## Sus scrofa SMC1A Structural maintenance of chromosomes protein

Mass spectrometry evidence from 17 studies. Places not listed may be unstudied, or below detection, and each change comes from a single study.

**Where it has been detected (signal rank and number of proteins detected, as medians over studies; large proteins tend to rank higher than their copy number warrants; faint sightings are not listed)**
* pituitary gland; no. 270 of 6400 (1 study)
* granulosa cells; no. 280 of 3100 (1 study)
* endometrium; no. 500 of 5100 (1 study)
* anterior pituitary cells; no. 560 of 6400 (1 study)
* peripheral blood mononuclear cells; no. 450 of 2800 (1 study)
* airway leukocytes; no. 500 of 2400 (1 study)
* right ventricle; no. 1000 of 5000 (1 study)
* left atrium; no. 1000 of 5200 (1 study)
* right atrium; no. 1100 of 5200 (1 study)
* pancreatic ductal organoids; no. 1400 of 8300 (1 study)
* left ventricle; no. 1100 of 5000 (1 study)
* lung; no. 1000 of 4200 (2 studies, 780 to 1300)
* lung lower lobe; no. 930 of 3200 (1 study)
* lung upper lobe; no. 1000 of 2900 (1 study)
* cecum; no. 1200 of 3500 (1 study)
* liver; no. 1600 of 5600 (1 study)
* kidney; no. 1300 of 3300 (1 study)
* pancreas; no. 1800 of 6500 (2 studies)
* proximal colon; no. 1400 of 3500 (1 study)
* stomach fundus; no. 1200 of 2400 (1 study)
* jejunum; no. 1400 of 3500 (1 study)
* lung; no. 1800 of 4600 (1 study)
* stomach pylorus; no. 1500 of 3000 (1 study)
* duodenum; no. 1600 of 3500 (1 study)
* ileum; no. 1600 of 3300 (1 study)
* distal colon; no. 1800 of 3200 (1 study)
* longissimus dorsi muscle; no. 2500 of 5100 (1 study)